## ref(2)P Protein ref(2)P in Drosophila melanogaster

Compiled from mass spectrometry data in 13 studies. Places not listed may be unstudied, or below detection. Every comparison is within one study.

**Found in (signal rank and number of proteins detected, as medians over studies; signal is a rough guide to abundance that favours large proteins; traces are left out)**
- testis [rank 1100 of 5700 (1 study)]
- midgut [rank 770 of 1900 (2 studies, 680 to 860)]
- whole body [rank 2000 of 4900 (2 studies, 1900 to 2100)]
- flight muscle [rank 1400 of 2200 (1 study)]
- head [rank 2600 of 5800 (2 studies, 2300 to 2900)]
- prepupa [rank 3400 of 6900 (1 study)]
- larva [rank 2900 of 5100 (2 studies, 2800 to 3100)]

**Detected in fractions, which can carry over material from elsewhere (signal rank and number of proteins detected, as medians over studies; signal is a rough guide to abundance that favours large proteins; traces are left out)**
- Kc167 cells, nucleus [rank 180 of 3600 (1 study)]

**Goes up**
- P. entomophila infection (6 h) vs uninfected, in dissected guts of adult male Drosophila melanogaster: 1.7-fold (n=5)
- P. entomophila infection (16 h) vs uninfected, in dissected guts of adult female Drosophila melanogaster: 2.7-fold (n=5)
- Lsp2 knockdown vs control, in Drosophila melanogaster prepupae: 2-fold (n=6)
- Virilizer knockdown vs lacZ control knockdown, in Drosophila S2R+ cells: 2-fold (n=4)
- RpS3 heterozygous mutant vs wild type, in wing imaginal discs of third-instar larvae of Drosophila melanogaster: 2.8-fold (n=3)

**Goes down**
- additional heterozygous Xrp1 M2-73 mutation vs RpS3 heterozygous mutant alone, in wing imaginal discs of third-instar larvae of Drosophila melanogaster: 1.8-fold (n=3)